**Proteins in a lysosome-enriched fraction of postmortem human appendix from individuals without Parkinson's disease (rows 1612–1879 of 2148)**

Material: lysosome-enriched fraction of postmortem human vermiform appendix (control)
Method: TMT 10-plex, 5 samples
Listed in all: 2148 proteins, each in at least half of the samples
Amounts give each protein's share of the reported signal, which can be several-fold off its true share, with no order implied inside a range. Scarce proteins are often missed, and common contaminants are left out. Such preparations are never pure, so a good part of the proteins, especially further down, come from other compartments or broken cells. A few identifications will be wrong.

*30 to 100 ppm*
Putative protein-lysine deacylase ABHD14B (ABHD14B) [Q96IU4] — known location: cytoplasm and nucleus
active breakpoint cluster region-related protein isoform X2 (ABR) [XP_016880029.1]
3-ketoacyl-CoA thiolase, mitochondrial (ACAA2) [P42765] — known location: mitochondrion
Acyl-coenzyme A thioesterase 9, mitochondrial (ACOT9) [Q9Y305] — known location: mitochondrion
Long-chain-fatty-acid--CoA ligase 4 (ACSL4) [O60488] — known location: mitochondrion and peroxisome
disintegrin and metalloproteinase domain-containing protein 9 isoform X2 (ADAM9) [XP_011542984.1]
A-kinase anchor protein 13 (AKAP13) [Q12802] — known location: cytoplasm and cytosol
aldo-keto reductase family 1 member C1 isoform X1 (AKR1C1) [XP_016871280.1]
aldehyde dehydrogenase family 3 member A2 isoform 3 (ALDH3A2) [NP_001356075.1]
succinate-semialdehyde dehydrogenase mitochondrial isoform 3 (ALDH5A1) [NP_001355883.1]
Alpha-aminoadipic semialdehyde dehydrogenase (ALDH7A1) [P49419] — known location: cytoplasm and cytosol
AP-1 complex subunit beta-1 (AP1B1) [Q10567] — known location: Golgi and cytoplasmic vesicle
Amyloid beta A4 precursor protein-binding family B member 1-interacting protein (APBB1IP) [Q7Z5R6] — known location: cell membrane and cell projection
Coatomer subunit delta (ARCN1) [P48444] — known location: cytoplasm and Golgi
arginase-1 isoform 3 (ARG1) [NP_001355949.1]
Rho GTPase-activating protein 45 (ARHGAP45) [Q92619] — known location: cytoplasm and cell projection
rho guanine nucleotide exchange factor 2 isoform X15 (ARHGEF2) [XP_011508445.1]
Ubiquitin-like-conjugating enzyme ATG3 (ATG3) [Q9NT62] — known location: cytoplasm
Endoplasmic reticulum transmembrane helix translocase (ATP13A1) [Q9HD20] — known location: endoplasmic reticulum
3'(2'),5'-bisphosphate nucleotidase 1 (BPNT1) [O95861]
Complement C1q subcomponent subunit A (C1QA) [P02745] — known location: secreted and cell surface
Complement component C6 (C6) [P13671] — known location: secreted and target cell membrane
Multifunctional protein CAD (CAD) [P27708] — known location: cytoplasm and nucleus
histone-arginine methyltransferase CARM1 isoform X2 (CARM1) [XP_011525940.1]
cysteine--tRNA ligase cytoplasmic isoform g (CARS1) [NP_001365066.1]
Peripheral plasma membrane protein CASK (CASK) [O14936] — known location: nucleus and cytoplasm
T-cell surface glycoprotein CD3 gamma chain (CD3G) [P09693] — known location: cell membrane
T-cell surface glycoprotein CD8 alpha chain (CD8A) [P01732] — known location: cell membrane and secreted
complement factor H-related protein 1 isoform 2 precursor (CFHR1) [NP_001366235.1]
Chitinase-3-like protein 1 (CHI3L1) [P36222] — known location: secreted and extracellular space
CAP-Gly domain-containing linker protein 1 isoform X8 (CLIP1) [XP_016875281.1]
collagen alpha-2(V) chain isoform X1 (COL5A2) [XP_011508875.1]
Serine/threonine-protein phosphatase CPPED1 (CPPED1) [Q9BRF8] — known location: cytoplasm
Carnitine O-palmitoyltransferase 1, liver isoform (CPT1A) [P50416] — known location: mitochondrion
Cellular retinoic acid-binding protein 1 (CRABP1) [P29762] — known location: cytoplasm
C-reactive protein (CRP) [P02741] — known location: secreted
Chondroitin sulfate proteoglycan 4 (CSPG4) [Q6UVK1] — known location: cell membrane and apical cell membrane
Cystatin-C (CST3) [P01034] — known location: secreted
C-terminal-binding protein 1 isoform X4 (CTBP1) [XP_024309667.1]
cullin-4A isoform 4 (CUL4A) [NP_001341870.1]
Cullin-4B (CUL4B) [Q13620] — known location: cytoplasm and nucleus
Dystroglycan 1 (DAG1) [Q14118] — known location: secreted and extracellular space
m7GpppX diphosphatase (DCPS) [Q96C86] — known location: cytoplasm and nucleus
Deoxyribose-phosphate aldolase (DERA) [Q9Y315] — known location: cytoplasm and cytoplasmic granule
Dehydrogenase/reductase SDR family member 1 (DHRS1) [Q96LJ7] — known location: endoplasmic reticulum
ATP-dependent RNA helicase DHX15 (DHX15) [O43143] — known location: nucleus and nucleolus
DnaJ homolog subfamily C member 7 (DNAJC7) [Q99615] — known location: cytoplasm and nucleus
DnaJ homolog subfamily C member 9 (DNAJC9) [Q8WXX5] — known location: nucleus and cytoplasm
Dual specificity protein phosphatase 3 (DUSP3) [P51452] — known location: nucleus and cytoplasm
dynein light chain roadblock-type 1 isoform f (DYNLRB1) [NP_001369296.1]
proteasome adapter and scaffold protein ECM29 isoform X4 (ECPAS) [XP_011516724.1]
Interferon-induced, double-stranded RNA-activated protein kinase (EIF2AK2) [P19525] — known location: cytoplasm and nucleus
Eukaryotic translation initiation factor 5B (EIF5B) [O60841] — known location: cytoplasm
EMILIN-2 isoform X1 (EMILIN2) [XP_016881527.1]
Endonuclease domain-containing 1 protein (ENDOD1) [O94919] — known location: secreted
band 4.1-like protein 3 isoform X23 (EPB41L3) [XP_016881126.1]
Exocyst complex component 2 (EXOC2) [Q96KP1] — known location: midbody and midbody ring
Exocyst complex component 7 (EXOC7) [Q9UPT5] — known location: cytoplasm and cytosol
protein FAM234A isoform X4 (FAM234A) [XP_016879254.1]
F-BAR domain only protein 2 isoform X1 (FCHO2) [XP_016864505.1]
Peptidyl-prolyl cis-trans isomerase FKBP1A (FKBP1A) [P62942] — known location: cytoplasm and cytosol
Protein flightless-1 homolog (FLII) [Q13045] — known location: nucleus and cytoplasm
formin-binding protein 1 isoform X24 (FNBP1) [XP_016869981.1]
1,4-alpha-glucan-branching enzyme (GBE1) [Q04446]
GMP reductase 2 isoform 6 (GMPR2) [NP_001337951.1]
Golgi integral membrane protein 4 isoform 2 (GOLIM4) [NP_001295084.1]
Aspartate aminotransferase, cytoplasmic (GOT1) [P17174] — known location: cytoplasm
glyoxylate reductase/hydroxypyruvate reductase isoform X4 (GRHPR) [XP_016870810.1]
Glycogen [starch] synthase, muscle (GYS1) [P13807]
Histone H1.2 (H1-2) [P16403] — known location: nucleus and chromosome
Histone H1.3 (H1-3) [P16402] — known location: nucleus and chromosome
Histone H2B type 1-B (H2BC3) [P33778] — known location: nucleus and chromosome
Histone H2B type 1-C/E/F/G/I (H2BC4) [P62807] — known location: nucleus and chromosome
3-hydroxyanthranilate 3 4-dioxygenase isoform X4 (HAAO) [XP_011531032.1]
Tyrosine-protein kinase HCK (HCK) [P08631] — known location: lysosome and membrane
3-hydroxyisobutyrate dehydrogenase mitochondrial isoform X1 (HIBADH) [XP_016867208.1]
HLA class II histocompatibility antigen, DP alpha 1 chain (HLA-DPA1) [P20036] — known location: cell membrane and endoplasmic reticulum
Gamma-interferon-inducible protein 16 (IFI16) [Q16666] — known location: nucleus and cytoplasm
Inhibitor of nuclear factor kappa-B kinase-interacting protein (IKBIP) [Q70UQ0] — known location: endoplasmic reticulum
integrin alpha-3 isoform X1 (ITGA3) [XP_005257365.1]
Junctophilin-2 (JPH2) [Q9BR39] — known location: cell membrane and sarcoplasmic reticulum membrane
Importin subunit alpha-3 (KPNA4) [O00629] — known location: cytoplasm and nucleus
kynurenine--oxoglutarate transaminase 3 isoform 3 (KYAT3) [NP_001336378.1]
leukocyte immunoglobulin-like receptor subfamily B member 5 isoform X4 (LILRB5) [XP_011524664.1]
LIM and cysteine-rich domains protein 1 (LMCD1) [Q9NZU5] — known location: cytoplasm and nucleus
endoplasmic reticulum junction formation protein lunapark isoform X3 (LNPK) [XP_005246936.1]
lysophosphatidylcholine acyltransferase 2 isoform X1 (LPCAT2) [XP_016878865.1]
Microtubule-associated protein 1S (MAP1S) [Q66K74] — known location: nucleus and cytoplasm
microtubule-associated protein tau isoform X5 (MAPT) [XP_005257424.1]
Matrin-3 (MATR3) [P43243] — known location: nucleus
Mannosyl-oligosaccharide glucosidase (MOGS) [Q13724] — known location: endoplasmic reticulum
Metallothionein-2 (MT2A) [P02795]
mitochondrial carrier homolog 2 isoform X1 (MTCH2) [XP_011518261.1]
unconventional myosin-If isoform X3 (MYO1F) [XP_011526328.1]
unconventional myosin-VI isoform 3 (MYO6) [NP_001355065.1]
Nucleosome assembly protein 1-like 4 (NAP1L4) [Q99733] — known location: nucleus and cytoplasm
nicotinate phosphoribosyltransferase isoform 3 (NAPRT) [NP_001350074.1]
Neuronal calcium sensor 1 (NCS1) [P62166] — known location: Golgi and postsynaptic density
NADH dehydrogenase [ubiquinone] 1 alpha subcomplex subunit 5 (NDUFA5) [Q16718] — known location: mitochondrion
NADH dehydrogenase [ubiquinone] 1 alpha subcomplex subunit 9, mitochondrial (NDUFA9) [Q16795] — known location: mitochondrion
NADH dehydrogenase [ubiquinone] 1 beta subcomplex subunit 10 (NDUFB10) [O96000] — known location: mitochondrion
Protein NipSnap homolog 3A (NIPSNAP3A) [Q9UFN0] — known location: cytoplasm and cytosol
Nucleoside diphosphate kinase A (NME1) [P15531] — known location: cytoplasm and nucleus
NPC intracellular cholesterol transporter 1 isoform X8 (NPC1) [XP_016881276.1]
Nuclear receptor-binding protein (NRBP1) [Q9UHY1] — known location: cytoplasm and cell cortex
neuropilin-2 isoform X2 (NRP2) [XP_016860677.1]
Nuclear transport factor 2 (NUTF2) [P61970] — known location: cytoplasm and cytosol
Polyadenylate-binding protein 4 (PABPC4) [Q13310] — known location: cytoplasm
Protein kinase C and casein kinase substrate in neurons protein 3 (PACSIN3) [Q9UKS6] — known location: cytoplasm and cell membrane
Pyruvate carboxylase, mitochondrial (PC) [P11498] — known location: mitochondrion
Programmed cell death protein 5 (PDCD5) [O14737]
1-phosphatidylinositol 4,5-bisphosphate phosphodiesterase gamma-2 (PLCG2) [P16885] — known location: membrane raft
Myelin P2 protein (PMP2) [P02689] — known location: cytoplasm
Inorganic pyrophosphatase 2, mitochondrial (PPA2) [Q9H2U2] — known location: mitochondrion
Protein phosphatase 1 regulatory subunit 12A (PPP1R12A) [O14974] — known location: cytoplasm and cytoskeleton
Protein phosphatase 1 regulatory subunit 21 (PPP1R21) [Q6ZMI0] — known location: early endosome
Calcineurin subunit B type 1 (PPP3R1) [P63098] — known location: cytoplasm and cytosol
5'-AMP-activated protein kinase subunit gamma-1 (PRKAG1) [P54619]
Presenilin-1 (PSEN1) [P49768] — known location: endoplasmic reticulum and Golgi
26S proteasome non-ATPase regulatory subunit 8 (PSMD8) [P48556]
Prostaglandin reductase 1 (PTGR1) [Q14914] — known location: cytoplasm
Ras-related protein Rab-27B (RAB27B) [O00194] — known location: membrane and late endosome
Ras-related protein Rab-4A (RAB4A) [P20338] — known location: membrane and cytoplasm
Reticulocalbin-3 (RCN3) [Q96D15] — known location: endoplasmic reticulum
GTP-binding protein Rheb isoform X1 (RHEB) [XP_024302622.1]
Eosinophil cationic protein (RNASE3) [P12724] — known location: secreted
Large ribosomal subunit protein eL14 (RPL14) [P50914] — known location: cytoplasm
Small ribosomal subunit protein eS27 (RPS27) [P42677] — known location: cytoplasm and nucleus
RuvB-like 2 (RUVBL2) [Q9Y230] — known location: nucleus and nucleoplasm
Protein S100-B (S100B) [P04271] — known location: cytoplasm and nucleus
secretory carrier-associated membrane protein 2 isoform X1 (SCAMP2) [XP_016877345.1]
syndecan-2 isoform X1 (SDC2) [XP_011515514.1]
SEC23-interacting protein isoform X3 (SEC23IP) [XP_016871099.1]
P-selectin glycoprotein ligand 1 (SELPLG) [Q14242] — known location: membrane
Septin-5 (SEPTIN5) [Q99719] — known location: cytoplasm and cytoskeleton
Septin-6 (SEPTIN6) [Q14141] — known location: cytoplasm and cytoskeleton
Heparin cofactor 2 (SERPIND1) [P05546]
Glia-derived nexin (SERPINE2) [P07093] — known location: secreted and extracellular space
Serine hydroxymethyltransferase, mitochondrial (SHMT2) [P34897] — known location: mitochondrion and cytoplasm
NAD-dependent protein deacetylase sirtuin-2 (SIRT2) [Q8IXJ6] — known location: nucleus and cytoplasm
Electrogenic aspartate/glutamate antiporter SLC25A12, mitochondrial (SLC25A12) [O75746] — known location: mitochondrion
Equilibrative nucleoside transporter 1 (SLC29A1) [Q99808] — known location: basolateral cell membrane and apical cell membrane
solute carrier family 2 facilitated glucose transporter member 5 isoform 4 (SLC2A5) [NP_001315550.1]
Glucose-6-phosphate exchanger SLC37A2 (SLC37A2) [Q8TED4] — known location: endoplasmic reticulum
U1 small nuclear ribonucleoprotein 70 kDa (SNRNP70) [P08621] — known location: nucleus and nucleoplasm
Extracellular superoxide dismutase [Cu-Zn] (SOD3) [P08294] — known location: secreted and extracellular space
serine/arginine-rich splicing factor 7 isoform X2 (SRSF7) [XP_005264542.1]
alpha-N-acetylgalactosaminide alpha-2 6-sialyltransferase 1 isoform 2 (ST6GALNAC1) [NP_001276036.1]
syntaxin-1B isoform X1 (STX1B) [XP_016878382.1]
syntaxin-2 isoform X4 (STX2) [XP_016874471.1]
Sulfotransferase 1A1 (SULT1A1) [P50225] — known location: cytoplasm
Sulfotransferase 1A3 (SULT1A3) [P0DMM9] — known location: cytoplasm
Sushi domain-containing protein 2 (SUSD2) [Q9UGT4] — known location: cell membrane
thromboxane-A synthase isoform X4 (TBXAS1) [XP_024302669.1]
V-type proton ATPase 116 kDa subunit a 3 (TCIRG1) [Q13488] — known location: membrane
Talin-2 (TLN2) [Q9Y4G6] — known location: cytoplasm and cell junction
182 kDa tankyrase-1-binding protein (TNKS1BP1) [Q9C0C2] — known location: nucleus and cytoplasm
Transportin-1 (TNPO1) [Q92973] — known location: cytoplasm and nucleus
target of Myb protein 1 isoform X2 (TOM1) [XP_016884018.1]
Trafficking protein particle complex subunit 3 (TRAPPC3) [O43617] — known location: Golgi and endoplasmic reticulum
Cdc42-interacting protein 4 (TRIP10) [Q15642] — known location: cytoplasm and cytoskeleton
transient receptor potential cation channel subfamily V member 2 isoform X10 (TRPV2) [XP_011522225.1]
Tubulin beta-4A chain (TUBB4A) [P04350] — known location: cytoplasm and cytoskeleton
Tubulin beta-4B chain (TUBB4B) [P68371] — known location: cytoplasm and cytoskeleton
Tubulin beta-6 chain (TUBB6) [Q9BUF5] — known location: cytoplasm and cytoskeleton
Splicing factor U2AF 65 kDa subunit (U2AF2) [P26368] — known location: nucleus
E3 ubiquitin-protein ligase UBR4 (UBR4) [Q5T4S7] — known location: cytoplasm and cytoskeleton
UBX domain-containing protein 1 (UBXN1) [Q04323] — known location: cytoplasm
Ubiquitin carboxyl-terminal hydrolase 9X (USP9X) [Q93008] — known location: cytoplasm and cytosol
utrophin isoform X6 (UTRN) [XP_005267190.1]
Synaptic vesicle membrane protein VAT-1 homolog-like (VAT1L) [Q9HCJ6]
proto-oncogene vav isoform X1 (VAV1) [XP_005259699.1]
VIP peptides isoform X2 (VIP) [XP_005267192.1]
Vacuolar protein sorting-associated protein 18 homolog (VPS18) [Q9P253] — known location: late endosome membrane and lysosome
Vacuolar protein sorting-associated protein 37B (VPS37B) [Q9H9H4] — known location: late endosome membrane
vacuolar protein sorting-associated protein 45 isoform X1 (VPS45) [XP_024308559.1]
Vacuolar protein sorting-associated protein 53 homolog (VPS53) [Q5VIR6] — known location: Golgi and endosome membrane

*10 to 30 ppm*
Adenosine deaminase 2 (ADA2) [Q9NZK5] — known location: secreted
Adipose-secreted signaling protein (ADISSP) [Q9GZN8] — known location: secreted
Dolichyl-phosphate beta-glucosyltransferase (ALG5) [Q9Y673] — known location: endoplasmic reticulum
Polyunsaturated fatty acid 5-lipoxygenase (ALOX5) [P09917] — known location: cytoplasm and nucleus
ankyrin-2 isoform 14 (ANK2) [NP_001341170.1]
Zinc-alpha-2-glycoprotein (AZGP1) [P25311] — known location: secreted
Voltage-dependent calcium channel subunit alpha-2/delta-2 (CACNA2D2) [Q9NY47] — known location: membrane
Coiled-coil domain-containing protein 6 (CCDC6) [Q16204] — known location: cytoplasm and cytoskeleton
CMRF35-like molecule 8 (CD300A) [Q9UGN4] — known location: cell membrane
chloride intracellular channel protein 5 isoform X2 (CLIC5) [XP_011512994.1]
Collagen alpha-1(XVIII) chain (COL18A1) [P39060] — known location: secreted and extracellular space
Catenin delta-1 (CTNND1) [O60716] — known location: cell junction and adherens junction
DAZ-associated protein 1 isoform X5 (DAZAP1) [XP_011526210.1]
Protein DDI1 homolog 2 (DDI2) [Q5TDH0] — known location: cytoplasm and cytosol
DDRGK domain-containing protein 1 (DDRGK1) [Q96HY6] — known location: endoplasmic reticulum
Dedicator of cytokinesis protein 10 (DOCK10) [Q96BY6] — known location: nucleus and cytoplasm
Dihydropyrimidinase-related protein 2 (DPYSL2) [Q16555] — known location: cytoplasm and cytosol
dystrobrevin alpha isoform 15 (DTNA) [NP_001185872.1]
Cytoplasmic dynein 1 light intermediate chain 1 (DYNC1LI1) [Q9Y6G9] — known location: cytoplasm and chromosome
Eukaryotic translation initiation factor 4E (EIF4E) [P06730] — known location: cytoplasm and p-body
Epsin-1 (EPN1) [Q9Y6I3] — known location: cytoplasm and cell membrane
protein NOXP20 isoform 4 (FAM114A1) [NP_001337560.1]
Protein FAM98B (FAM98B) [Q52LJ0] — known location: nucleus and cytoplasm
RNA-binding protein FXR1 (FXR1) [P51114] — known location: cytoplasm and cytoplasmic ribonucleoprotein granule
Mannose-1-phosphate guanylyltransferase regulatory subunit alpha (GMPPA) [Q96IJ6] — known location: cytoplasm
Guanine nucleotide-binding protein G(I)/G(S)/G(O) subunit gamma-2 (GNG2) [P59768] — known location: cell membrane
Histone H3.3 (H3-3A) [P84243] — known location: nucleus and chromosome
Hydroxymethylglutaryl-CoA synthase, mitochondrial (HMGCS2) [P54868] — known location: mitochondrion
heterogeneous nuclear ribonucleoprotein H isoform h (HNRNPH1) [NP_001351177.1]
insulin-degrading enzyme isoform X1 (IDE) [XP_016871677.1]
Protein jagunal homolog 1 (JAGN1) [Q8N5M9] — known location: endoplasmic reticulum
Ragulator complex protein LAMTOR3 (LAMTOR3) [Q9UHA4] — known location: late endosome membrane
LanC-like protein 2 (LANCL2) [Q9NS86] — known location: nucleus and cytoplasm
leukocyte immunoglobulin-like receptor subfamily B member 1 isoform X7 (LILRB1) [XP_016881676.1]
Lysosomal alpha-mannosidase (MAN2B1) [O00754] — known location: lysosome
methionine--tRNA ligase cytoplasmic isoform X1 (MARS1) [XP_006719461.1]
Maltase-glucoamylase (MGAM) [O43451] — known location: apical cell membrane
Mitochondrial carrier homolog 1 (MTCH1) [Q9NZJ7] — known location: mitochondrion
Myeloid-associated differentiation marker (MYADM) [Q96S97] — known location: membrane
Myosin regulatory light chain 12A (MYL12A) [P19105]
Unconventional myosin-XVIIIa (MYO18A) [Q92614] — known location: Golgi and cytoplasm
N-acylethanolamine-hydrolyzing acid amidase isoform X1 (NAAA) [XP_016863516.1]
NAD kinase 2, mitochondrial (NADK2) [Q4G0N4] — known location: mitochondrion
Neutral cholesterol ester hydrolase 1 (NCEH1) [Q6PIU2] — known location: cell membrane and microsome
GTPase NRas (NRAS) [P01111] — known location: cell membrane and Golgi
5'(3')-deoxyribonucleotidase, cytosolic type (NT5C) [Q8TCD5] — known location: cytoplasm
Nuclear mitotic apparatus protein 1 (NUMA1) [Q14980] — known location: nucleus and nucleoplasm
Alpha-1-acid glycoprotein 2 (ORM2) [P19652] — known location: secreted
Serine/threonine-protein kinase OSR1 (OXSR1) [O95747] — known location: cytoplasm
propionyl-CoA carboxylase alpha chain mitochondrial isoform X5 (PCCA) [XP_016876098.1]
propionyl-CoA carboxylase beta chain mitochondrial isoform X1 (PCCB) [XP_011511175.1]
Phosducin-like protein 3 (PDCL3) [Q9H2J4] — known location: cytoplasm and perinuclear region
serine/threonine-protein phosphatase PGAM5 mitochondrial isoform 2 (PGAM5) [NP_001164015.1]
phosphatidylinositol 4-kinase alpha isoform X3 (PI4KA) [XP_005261692.1]
phospholipase A-2-activating protein isoform 2 (PLAA) [NP_001308475.1]
Serum paraoxonase/arylesterase 1 (PON1) [P27169] — known location: secreted and extracellular space
Pre-mRNA-processing factor 19 (PRPF19) [Q9UMS4] — known location: nucleus and nucleoplasm
Ribose-phosphate pyrophosphokinase 1 (PRPS1) [P60891]
Myeloblastin (PRTN3) [P24158] — known location: cytoplasmic granule and secreted
26S proteasome non-ATPase regulatory subunit 7 (PSMD7) [P51665]
Tyrosine-protein phosphatase non-receptor type 23 (PTPN23) [Q9H3S7] — known location: nucleus and cytoplasm
Protein tyrosine phosphatase receptor type C-associated protein (PTPRCAP) [Q14761] — known location: membrane
Transcriptional regulator protein Pur-beta (PURB) [Q96QR8] — known location: nucleus
Ras-related protein Rab-2B (RAB2B) [Q8WUD1] — known location: cell membrane and endoplasmic reticulum
RNA-binding protein Raly (RALY) [Q9UKM9] — known location: nucleus
RAS protein activator like-3 isoform X3 (RASAL3) [XP_024307424.1]
Scaffold attachment factor B1 (SAFB) [Q15424] — known location: nucleus
secretory carrier-associated membrane protein 1 isoform X1 (SCAMP1) [XP_011542029.1]
protein transport protein Sec24B isoform X8 (SEC24B) [XP_011529842.1]
Protein transport protein Sec61 subunit beta (SEC61B) [P60468] — known location: endoplasmic reticulum
Selenoprotein M (SELENOM) [Q8WWX9] — known location: cytoplasm and perinuclear region
Serpin B8 (SERPINB8) [P50452] — known location: cytoplasm
Pigment epithelium-derived factor (SERPINF1) [P36955] — known location: secreted and melanosome
Shootin-1 (SHTN1) [A0MZ66] — known location: perikaryon and cell projection
Amino acid transporter heavy chain SLC3A1 (SLC3A1) [Q07837] — known location: cell membrane and apical cell membrane
Sodium bicarbonate cotransporter 3 (SLC4A7) [Q9Y6M7] — known location: basolateral cell membrane and apical cell membrane
structural maintenance of chromosomes protein 1A isoform 2 (SMC1A) [NP_001268392.1]
Beta-2-syntrophin (SNTB2) [Q13425] — known location: membrane and cytoplasmic vesicle
signal recognition particle 54 kDa protein isoform X3 (SRP54) [XP_016877104.1]
Serine/threonine-protein kinase 10 (STK10) [O94804] — known location: cell membrane
Serine/threonine-protein kinase TAO3 (TAOK3) [Q9H2K8] — known location: cytoplasm and cell membrane
thimet oligopeptidase isoform X1 (THOP1) [XP_011526530.1]
triokinase/FMN cyclase isoform X2 (TKFC) [XP_016873006.1]
Protein disulfide-isomerase TMX3 (TMX3) [Q96JJ7] — known location: endoplasmic reticulum
Tubulin beta-3 chain (TUBB3) [Q13509] — known location: cytoplasm and cytoskeleton
NEDD8-conjugating enzyme Ubc12 (UBE2M) [P61081]
Regulator of nonsense transcripts 1 (UPF1) [Q92900] — known location: cytoplasm and p-body
Pantetheinase (VNN1) [O95497] — known location: cell membrane
WASH complex subunit 5 isoform X2 (WASHC5) [XP_011515711.1]
WD repeat-containing protein 91 (WDR91) [A4D1P6] — known location: early endosome membrane and late endosome membrane
serine/threonine-protein kinase WNK1 isoform X20 (WNK1) [XP_016875328.1]